Clpx ATP-dependent Clp protease ATP-binding subunit clpX-like mitochondrial isoform X1, Mesocricetus auratus

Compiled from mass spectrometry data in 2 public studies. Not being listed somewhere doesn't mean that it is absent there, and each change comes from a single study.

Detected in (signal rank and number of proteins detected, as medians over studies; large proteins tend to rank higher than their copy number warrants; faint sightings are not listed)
• BHK-21 cells — #450 of 7000 (1 study)
• inferior colliculus — #3400 of 5000 (1 study)

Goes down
• hamster BHK-21 fibroblast cells; 4 °C cold exposure vs 37 °C: 1.5-fold (n=4)